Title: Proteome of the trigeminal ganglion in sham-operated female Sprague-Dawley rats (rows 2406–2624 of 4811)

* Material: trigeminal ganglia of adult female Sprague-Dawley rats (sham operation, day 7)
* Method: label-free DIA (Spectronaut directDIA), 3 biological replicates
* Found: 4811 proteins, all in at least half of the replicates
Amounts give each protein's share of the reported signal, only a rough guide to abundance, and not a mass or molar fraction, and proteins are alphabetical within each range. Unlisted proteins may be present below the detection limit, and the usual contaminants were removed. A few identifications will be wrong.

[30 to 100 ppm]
* A0A8I5ZMT9
* A0A8I5ZX46
* A0A8I6ADU8
* A0A8I6AFY4
* A1bgl1
* Acad11
* Acan
* Acap2
* Acbd3
* Acp6
* Adi1
* Afdn
* Aga
* Ap1s2
* Aqp1
* Arfgap3
* Arglu1
* Arhgef12
* Arhgef7
* Arrb1
* Atg3
* Atp2b3
* Atxn2l
* Baiap2l1
* Bpgm
* Brsk1
* Cacna2d1
* Cad
* Camk2a
* Carmil2
* Cbfb
* Cd2ap
* Cd48
* Cdkn1b
* Chchd6
* Chdh
* Chmp1a
* Ciapin1
* Cmip
* Col3a1
* Cops7b
* Cops8
* Coq8b
* Cstf2
* Cxadr
* Cygb
* D3ZW47
* Daglb
* Dcps
* Dek
* Dennd10
* Dglucy
* Dhrs1
* Dock10
* Dock7
* Ecpas
* Eefsec
* Eif3i
* Elmo2
* Elp1
* Emilin1
* Eml4
* Erap1
* Exoc1
* Exoc5
* Exoc7
* F1LNG5
* Fam162a
* Fam98b-ps1
* Fcgrt
* Fech
* Flii
* Galk2
* Ggps1
* Ggt1
* Gjb6
* Gmpr
* Gmpr2
* Gopc
* Gsdmd
* Hddc2
* Hebp1
* Hectd3
* Hexb
* Hid1
* Higd2a
* Hmgb2
* Hspbp1
* Inpp4a
* Isca2
* Islr
* Itprid2
* Jpt2
* Khdrbs3
* Lgi1
* Lin7a
* Lpcat3
* Lsm7
* Lynx1
* M6pr
* Man2c1
* Mlip
* Mme
* Mmut
* Mprip
* Msi2
* Mtr
* Nacad
* Nap1l5
* Nat8l
* Negr1
* Nenf
* Niban1
* Nisch
* Nop56
* Nub1
* Nudt14
* Ogdhl
* Oplah
* Optn
* Pabpc4
* Pabpn1
* Pafah1b2
* Pcsk1n
* Pdk3
* Pdlim4
* Pi4ka
* Pik3c3
* Pkn2
* Plin3
* Ppp1r14a
* Ppp1r9b
* Ppp2r5d
* Pqbp1
* Preb
* Prkar2a
* Prkg1
* Psd2
* Psmd6
* Ptk7
* Pycr2
* Pyroxd2
* UPF0598 protein C8orf82 homolog (Q642A4)
* Rab33b
* Rab35
* Rab3gap2
* Rabgef1
* Rbm39
* Rbm4b
* Rbm8a
* Rcn2
* Rcn3
* Rgs3
* Rimkla
* Rlbp1
* Rpl36a
* Rragc
* Rrm2b
* Sar1b
* Scamp1
* Scamp3
* Sdhd
* Serpine2
* Serping1
* Sf1
* Sf3a1
* Sgtb
* Sh3pxd2b
* Slc25a36l1
* Smad1
* Snap29
* Snf8
* Snrpa1
* Snx18
* Snx30
* Sos1
* Spart
* Srp68
* Stk38l
* Stmn2
* Syne1
* Tacc1
* Tbcel
* Tes
* Tfrc
* Thbs1
* Thnsl2
* Timm10
* Timm44
* Tmco1
* Tmed5
* Tmem106b
* Tmem254
* Tnks1bp1
* Tns3
* Tpmt
* Trappc2l
* Trappc5
* Trappc9
* Trim36
* Tsc22d1
* Tsnax
* Tspan15
* Ube3a
* Ubl4a
* Ufl1
* Usp15
* Vac14
* Vps11
* Vps37c
* Washc5
* Wipf1
* Wipf2
* Wipi1
* Wls
* Xrcc5
* Xrcc6
* Zbed5
* Zmpste24